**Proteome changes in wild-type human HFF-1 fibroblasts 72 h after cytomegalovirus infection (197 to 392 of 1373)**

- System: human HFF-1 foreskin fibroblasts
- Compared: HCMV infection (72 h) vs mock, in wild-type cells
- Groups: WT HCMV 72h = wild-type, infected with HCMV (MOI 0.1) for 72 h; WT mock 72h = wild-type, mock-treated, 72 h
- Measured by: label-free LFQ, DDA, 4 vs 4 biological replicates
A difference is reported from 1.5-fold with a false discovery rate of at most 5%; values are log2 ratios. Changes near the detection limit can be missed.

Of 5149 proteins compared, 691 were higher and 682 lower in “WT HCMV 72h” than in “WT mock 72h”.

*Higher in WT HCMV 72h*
- Semaphorin-7A (SEMA7A) | +1.4, 4/4 agree
- Sodium-coupled neutral amino acid symporter 2 (SLC38A2) | +1.4, 4/4 agree
- Nucleolar and spindle-associated protein 1 (NUSAP1) | +1.4, 4/4 agree
- Glucoside xylosyltransferase 1 (GXYLT1) | +1.4, 4/4 agree
- Retinol dehydrogenase 13 (RDH13) | +1.4, 4/4 agree
- Lymphokine-activated killer T-cell-originated protein kinase (PBK) | +1.4, 4/4 agree
- Cytoplasmic polyadenylation element-binding protein 4 (CPEB4) | +1.4, 4/4 agree
- OCIA domain-containing protein 2 (OCIAD2) | +1.4, 4/4 agree
- Bifunctional arginine demethylase and lysyl-hydroxylase JMJD6 (JMJD6) | +1.4, 4/4 agree
- COX assembly mitochondrial protein homolog (CMC1) | +1.4, 2/2 agree
- DDB1- and CUL4-associated factor 13 (DCAF13) | +1.3, 4/4 agree
- E3 ubiquitin-protein ligase RNF5 (RNF5) | +1.3, 4/4 agree
- G patch domain-containing protein 4 (GPATCH4) | +1.3, 4/4 agree
- Condensin-2 complex subunit G2 (NCAPG2) | +1.3, 4/4 agree
- NADH dehydrogenase [ubiquinone] 1 alpha subcomplex assembly factor 4 (NDUFAF4) | +1.3, 4/4 agree
- Kinesin-like protein KIF20A (KIF20A) | +1.3, 4/4 agree
- Transforming acidic coiled-coil-containing protein 1 (TACC1) | +1.3, 4/4 agree
- Transmembrane protein 62 (TMEM62) | +1.3, 4/4 agree
- ER membrane protein complex subunit 9 (EMC9) | +1.3, 4/4 agree
- ATPase family AAA domain-containing protein 3B (ATAD3B) | +1.3, 4/4 agree
- ADP/ATP translocase 1 (SLC25A4) | +1.3, 4/4 agree
- Mitochondrial import inner membrane translocase subunit Tim8 A (TIMM8A) | +1.3, 4/4 agree
- Beta-2-microglobulin (B2M) | +1.3, 4/4 agree
- Receptor expression-enhancing protein 5 (REEP5) | +1.3, 4/4 agree
- DNA replication complex GINS protein SLD5 (GINS4) | +1.2, 4/4 agree
- Sterol O-acyltransferase 1 (SOAT1) | +1.2, 4/4 agree
- DET1- and DDB1-associated protein 1 (DDA1) | +1.2, 4/4 agree
- NPC intracellular cholesterol transporter 1 (NPC1) | +1.2, 4/4 agree
- Replication factor C subunit 3 (RFC3) | +1.2, 4/4 agree
- Tapasin (TAPBP) | +1.2, 4/4 agree
- Pericentriolar material 1 protein (PCM1) | +1.2, 4/4 agree
- Probable ATP-dependent RNA helicase DDX52 (DDX52) | +1.2, 4/4 agree
- Lipid droplet-regulating VLDL assembly factor AUP1 (AUP1) | +1.2, 4/4 agree
- Serine protease HTRA2, mitochondrial (HTRA2) | +1.2, 4/4 agree
- V-type proton ATPase 116 kDa subunit a 2 (ATP6V0A2) | +1.2, 4/4 agree
- DNA polymerase delta catalytic subunit (POLD1) | +1.2, 4/4 agree
- Sulfide:quinone oxidoreductase, mitochondrial (SQOR) | +1.2, 4/4 agree
- CDGSH iron-sulfur domain-containing protein 2 (CISD2) | +1.2, 4/4 agree
- Podocalyxin (PODXL) | +1.2, 4/4 agree
- Alpha-internexin (INA) | +1.2, 4/4 agree
- Peroxiredoxin-like 2A (PRXL2A) | +1.2, 4/4 agree
- Autophagy-related protein 9A (ATG9A) | +1.2, 4/4 agree
- U3 small nucleolar RNA-associated protein 18 homolog (UTP18) | +1.2, 4/4 agree
- Cytochrome b-245 light chain (CYBA) | +1.2, 4/4 agree
- Mediator of RNA polymerase II transcription subunit 23 (MED23) | +1.2, 4/4 agree
- Cell cycle progression protein 1 (CCPG1) | +1.2, 4/4 agree
- Butyrophilin subfamily 2 member A1 (BTN2A1) | +1.2, 4/4 agree
- Amyloid beta precursor like protein 2 (APLP2) | +1.2, 4/4 agree
- Dehydrogenase/reductase SDR family member 7B (DHRS7B) | +1.2, 4/4 agree
- Peptidyl-prolyl cis-trans isomerase F, mitochondrial (PPIF) | +1.2, 4/4 agree
- Cyclin-T1 (CCNT1) | +1.2, 4/4 agree
- Tudor domain-containing protein 7 (TDRD7) | +1.2, 4/4 agree
- Zinc phosphodiesterase ELAC protein 2 (ELAC2) | +1.2, 4/4 agree
- Mitochondrial import receptor subunit TOM20 homolog (TOMM20) | +1.2, 2/2 agree
- Sialidase-1 (NEU1) | +1.1, 4/4 agree
- 60S ribosome subunit biogenesis protein NIP7 homolog (NIP7) | +1.1, 4/4 agree
- Renin receptor (ATP6AP2) | +1.1, 4/4 agree
- Histone acetyltransferase type B catalytic subunit (HAT1) | +1.1, 4/4 agree
- Adhesion G protein-coupled receptor E5 (ADGRE5) | +1.1, 4/4 agree
- Alpha-galactosidase A (GLA) | +1.1, 4/4 agree
- Probable ATP-dependent RNA helicase DDX47 (DDX47) | +1.1, 4/4 agree
- DnaJ homolog subfamily B member 12 (DNAJB12) | +1.1, 4/4 agree
- Electrogenic aspartate/glutamate antiporter SLC25A13, mitochondrial (SLC25A13) | +1.1, 4/4 agree
- Superoxide dismutase [Mn], mitochondrial (SOD2) | +1.1, 4/4 agree
- TGF-beta receptor type-1 (TGFBR1) | +1.1, 4/4 agree
- ATP-dependent RNA helicase DHX30 (DHX30) | +1.1, 4/4 agree
- Replication protein A 32 kDa subunit (RPA2) | +1.1, 4/4 agree
- Chromodomain-helicase-DNA-binding protein 2 (CHD2) | +1.1, 4/4 agree
- Sequestosome-1 (SQSTM1) | +1.1, 4/4 agree
- Midasin (MDN1) | +1.1, 4/4 agree
- Peroxisomal membrane protein PEX13 (PEX13) | +1.1, 4/4 agree
- Integrin alpha-2 (ITGA2) | +1.1, 4/4 agree
- Very long chain fatty acid elongase 1 (ELOVL1) | +1.1, 4/4 agree
- Long-chain fatty acid transport protein 4 (SLC27A4) | +1.1, 4/4 agree
- Purine nucleoside phosphorylase (PNP) | +1.1, 4/4 agree
- NADPH--cytochrome P450 reductase (POR) | +1.1, 4/4 agree
- Ubiquinol-cytochrome c reductase complex assembly factor 2 (UQCC2) | +1.1, 4/4 agree
- Galectin-8 (LGALS8) | +1.1, 4/4 agree
- Cell growth-regulating nucleolar protein (LYAR) | +1.1, 4/4 agree
- Distal membrane-arm assembly complex protein 1 (DMAC1) | +1.1, 4/4 agree
- GrpE protein homolog 1, mitochondrial (GRPEL1) | +1.1, 4/4 agree
- Tetratricopeptide repeat protein 17 (TTC17) | +1.1, 4/4 agree
- Large ribosomal subunit protein mL66 (MRPS18A) | +1.1, 4/4 agree
- Putative lipid scramblase CLPTM1 (CLPTM1) | +1.1, 4/4 agree
- Galactosylgalactosylxylosylprotein 3-beta-glucuronosyltransferase 3 (B3GAT3) | +1.1, 4/4 agree
- Atlastin-2 (ATL2) | +1.1, 4/4 agree
- Tyrosine--tRNA ligase, mitochondrial (YARS2) | +1.1, 4/4 agree
- Phosphatidylinositol 4-phosphate 3-kinase C2 domain-containing subunit alpha (PIK3C2A) | +1.1, 4/4 agree
- Protein OS-9 (OS9) | +1.1, 4/4 agree
- DnaJ homolog subfamily C member 16 (DNAJC16) | +1.1, 4/4 agree
- Transcription elongation factor SPT6 (SUPT6H) | +1.0, 4/4 agree
- DNA (cytosine-5)-methyltransferase 1 (DNMT1) | +1.0, 4/4 agree
- Torsin-1B (TOR1B) | +1.0, 4/4 agree
- Replication factor C subunit 4 (RFC4) | +1.0, 4/4 agree
- Polycomb protein EED (EED) | +1.0, 4/4 agree
- Cyclin-dependent kinase 2 (CDK2) | +1.0, 4/4 agree
- Nucleolar protein 9 (NOP9) | +1.0, 4/4 agree
- BolA-like protein 3 (BOLA3) | +1.0, 4/4 agree

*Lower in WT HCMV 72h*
- Nicotinamide N-methyltransferase (NNMT) | -1.5, 4/4 agree
- Lumican (LUM) | -1.5, 4/4 agree
- FERM domain-containing protein 6 (FRMD6) | -1.5, 4/4 agree
- Carboxypeptidase M (CPM) | -1.5, 4/4 agree
- Phospholipid phosphatase 3 (PLPP3) | -1.5, 4/4 agree
- Retinol dehydrogenase 10 (RDH10) | -1.5, 4/4 agree
- Ephrin type-B receptor 4 (EPHB4) | -1.5, 3/3 agree
- Upstream-binding protein 1 (UBP1) | -1.4, 3/3 agree
- Reversion-inducing cysteine-rich protein with Kazal motifs (RECK) | -1.4, 4/4 agree
- Branched-chain-amino-acid aminotransferase, cytosolic (BCAT1) | -1.4, 3/3 agree
- Tensin-3 (TNS3) | -1.4, 4/4 agree
- Collagen alpha-1(XVI) chain (COL16A1) | -1.4, 2/2 agree
- Beta-actin-like protein 2 (ACTBL2) | -1.4, 4/4 agree
- Phospholipid hydroperoxide glutathione peroxidase GPX4 (GPX4) | -1.4, 4/4 agree
- Carboxymethylenebutenolidase homolog (CMBL) | -1.4, 4/4 agree
- FERM, ARHGEF and pleckstrin domain-containing protein 1 (FARP1) | -1.4, 4/4 agree
- Echinoderm microtubule-associated protein-like 3 (EML3) | -1.4, 4/4 agree
- AT-rich interactive domain-containing protein 5B (ARID5B) | -1.4, 4/4 agree
- Chromodomain-helicase-DNA-binding protein 3 (CHD3) | -1.4, 4/4 agree
- Disabled homolog 2 (DAB2) | -1.4, 4/4 agree
- Cadherin-11 (CDH11) | -1.4, 4/4 agree
- Pyroglutamyl-peptidase 1 (PGPEP1) | -1.4, 3/3 agree
- Protocadherin gamma-C3 (PCDHGC3) | -1.4, 4/4 agree
- Zyxin (ZYX) | -1.4, 4/4 agree
- Syncoilin (SYNC) | -1.4, 4/4 agree
- EH domain-containing protein 2 (EHD2) | -1.4, 4/4 agree
- Tetratricopeptide repeat protein 39C (TTC39C) | -1.4, 4/4 agree
- RNA-binding protein with multiple splicing (RBPMS) | -1.4, 4/4 agree
- Putative nucleotidyltransferase MAB21L1 (MAB21L1/MAB21L2) | -1.4, 3/3 agree
- Putative hydrolase DDAH2 (DDAH2) | -1.4, 4/4 agree
- Neuronal growth regulator 1 (NEGR1) | -1.4, 3/3 agree
- Calponin-2 (CNN2) | -1.4, 4/4 agree
- Ankyrin repeat domain-containing protein 13A (ANKRD13A) | -1.3, 4/4 agree
- NAD(P)H dehydrogenase [quinone] 1 (NQO1) | -1.3, 4/4 agree
- Sacsin (SACS) | -1.3, 3/3 agree
- Inactive tyrosine-protein kinase 7 (PTK7) | -1.3, 4/4 agree
- Myristoylated alanine-rich C-kinase substrate (MARCKS) | -1.3, 4/4 agree
- Tumor necrosis factor alpha-induced protein 8 (TNFAIP8) | -1.3, 3/3 agree
- Synaptic vesicle membrane protein VAT-1 homolog-like (VAT1L) | -1.3, 4/4 agree
- Lipoma-preferred partner (LPP) | -1.3, 4/4 agree
- Cullin-7 (CUL7) | -1.3, 4/4 agree
- Gamma-adducin (ADD3) | -1.3, 4/4 agree
- DBH-like monooxygenase protein 1 (MOXD1) | -1.3, 4/4 agree
- Formin-2 (FMN2) | -1.3, 4/4 agree
- Four and a half LIM domains protein 3 (FHL3) | -1.3, 4/4 agree
- cGMP-dependent protein kinase 1 (PRKG1) | -1.3, 4/4 agree
- Guanine nucleotide-binding protein subunit beta-4 (GNB4) | -1.3, 3/3 agree
- Cysteine and glycine-rich protein 2 (CSRP2) | -1.3, 4/4 agree
- Glucose-6-phosphate 1-dehydrogenase (G6PD) | -1.3, 4/4 agree
- Cdc42 effector protein 1 (CDC42EP1) | -1.3, 4/4 agree
- Cdc42 effector protein 3 (CDC42EP3) | -1.3, 4/4 agree
- Epsilon-sarcoglycan (SGCE) | -1.3, 4/4 agree
- PDZ and LIM domain protein 7 (PDLIM7) | -1.3, 4/4 agree
- ADP-ribosylation factor-like protein 3 (ARL3) | -1.3, 4/4 agree
- Leucine-rich repeat-containing protein 15 (LRRC15) | -1.3, 4/4 agree
- Phospholysine phosphohistidine inorganic pyrophosphate phosphatase (LHPP) | -1.3, 4/4 agree
- UBX domain-containing protein 6 (UBXN6) | -1.3, 4/4 agree
- Extracellular sulfatase Sulf-1 (SULF1) | -1.2, 4/4 agree
- Protein Shroom3 (SHROOM3) | -1.2, 4/4 agree
- Sushi domain-containing protein 2 (SUSD2) | -1.2, 4/4 agree
- Retrotransposon Gag-like protein 8C (RTL8C/RTL8A) | -1.2, 4/4 agree
- Heat shock protein beta-1 (HSPB1) | -1.2, 4/4 agree
- Cystathionine beta-synthase (CBS) | -1.2, 4/4 agree
- Fibrillin-1 (FBN1) | -1.2, 4/4 agree
- Slit homolog 2 protein (SLIT2) | -1.2, 4/4 agree
- Ras-related protein Rap-2b (RAP2B) | -1.2, 4/4 agree
- Nuclear receptor-binding protein 2 (NRBP2) | -1.2, 2/2 agree
- Vinculin (VCL) | -1.2, 4/4 agree
- Aminoacylase-1 (ACY1) | -1.2, 4/4 agree
- Prolyl endopeptidase FAP (FAP) | -1.2, 4/4 agree
- Transcriptional enhancer factor TEF-1 (TEAD1/TEAD4) | -1.2, 3/3 agree
- Golgi apparatus protein 1 (GLG1) | -1.2, 4/4 agree
- Delta-aminolevulinic acid dehydratase (ALAD) | -1.2, 4/4 agree
- Fibronectin (FN1) | -1.2, 4/4 agree
- Destrin (DSTN) | -1.2, 4/4 agree
- Cytohesin-3 (CYTH3) | -1.2, 3/3 agree
- Nucleoredoxin (NXN) | -1.2, 4/4 agree
- Glutathione S-transferase theta-1 (GSTT1) | -1.2, 4/4 agree
- Septin-11 (SEPTIN11) | -1.2, 4/4 agree
- Serine racemase (SRR) | -1.2, 4/4 agree
- Uncharacterized protein FLJ45252 (Q6ZSR9) | -1.2, 4/4 agree
- Aldo-keto reductase family 1 member C1 (AKR1C1/AKR1C3) | -1.2, 4/4 agree
- Inosine-5'-monophosphate dehydrogenase 1 (IMPDH1) | -1.2, 4/4 agree
- Roundabout homolog 1 (ROBO1) | -1.1, 4/4 agree
- Four and a half LIM domains protein 2 (FHL2) | -1.1, 4/4 agree
- Thrombospondin type-1 domain-containing protein 4 (THSD4) | -1.1, 3/3 agree
- LIM and calponin homology domains-containing protein 1 (LIMCH1) | -1.1, 3/3 agree
- Prostaglandin reductase 3 (PTGR3) | -1.1, 4/4 agree
- Ras GTPase-activating-like protein IQGAP3 (IQGAP3) | -1.1, 4/4 agree
- Numb-like protein (NUMBL) | -1.1, 4/4 agree
- 14 kDa phosphohistidine phosphatase (PHPT1) | -1.1, 4/4 agree
- Neuropilin-1 (NRP1) | -1.1, 4/4 agree
- Microtubule-associated protein 1B (MAP1B) | -1.1, 4/4 agree
- Frizzled-7 (FZD7) | -1.1, 2/2 agree
- Alpha-adducin (ADD1) | -1.1, 4/4 agree
- Dihydropyrimidinase-related protein 2 (DPYSL2) | -1.1, 4/4 agree
- D-3-phosphoglycerate dehydrogenase (PHGDH) | -1.1, 4/4 agree
- Phosphoserine aminotransferase (PSAT1) | -1.1, 4/4 agree